## Polar metabolites in vehicle-treated human SEM leukemia cells overexpressing alternative oxidase

These human B-cell acute lymphoblastic leukemia cells were engineered to overexpress alternative oxidase (AOX) and then kept on vehicle for 14 days. AOX is a non-mammalian enzyme that passes electrons from ubiquinol directly to oxygen, bypassing respiratory complexes III and IV. Cell pellets were extracted in methanol and analysed by targeted HILIC LC-MS.

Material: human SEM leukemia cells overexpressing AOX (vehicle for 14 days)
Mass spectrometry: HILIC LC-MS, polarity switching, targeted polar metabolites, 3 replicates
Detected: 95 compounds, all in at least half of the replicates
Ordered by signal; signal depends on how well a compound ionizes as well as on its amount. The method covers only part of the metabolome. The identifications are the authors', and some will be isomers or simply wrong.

Phosphocholine; Glutamine; Proline; Glycerophosphocholine; Asparagine; Arginine; Glutamic acid; Betaine; Isoleucine; Pantothenic acid; Lactic acid; Histidine; Glutathione; Citric acid; Methionine; ATP; myo-Inositol; Creatine; Tyrosine; Taurine; Carnitine; S-Adenosylmethionine; Threonine.
Tryptophan; Palmitic acid; NAD+; Alanine; Sarcosine; CAR 4:0; Methionine sulfoxide; CAR 2:0; GABA; UTP; Pyridoxine; Hypotaurine; UDP-GlcNAc; ADP; Creatinine; Nicotinamide; Ornithine; Serine; Fumaric acid; 2-Oxoglutaric acid; Aspartic acid; beta-Alanine; Glyceric acid.
3-Methyl-2-oxovaleric acid; CTP; Cystathionine; Succinic acid; GTP; Cysteine; Lysine; NADH; Citrulline; Argininosuccinic acid; Glycine; Glycerol 3-phosphate; Asymmetric dimethylarginine; S-Adenosylhomocysteine; N-Acetylglutamic acid; 5'-Methylthioadenosine; UDP; cis-Aconitic acid; CAR 3:0; Mannose; Glutathione disulfide; Acetyl-CoA; NADPH.
Glyceraldehyde 3-phosphate; DHAP; Uric acid; Carnosine; 3-Phosphoglyceric acid; dTMP; Fructose 6-phosphate or Glucose 1-phosphate; GDP; Sedoheptulose 7-phosphate; FAD; CDP; Phosphocreatine; Fructose 1,6-bisphosphate; AMP; Phosphoenolpyruvic acid; IMP; Ureidosuccinic acid; NADP+; Phosphoethanolamine; UMP; GMP; CDP-choline; Glucose 6-phosphate.
CMP; Cytidine; Dihydroorotic acid.

The strongest signals come from choline derivatives (phosphocholine, glycerophosphocholine) and amino acids such as glutamine, proline and asparagine. Their order is almost the same as in control cells without AOX.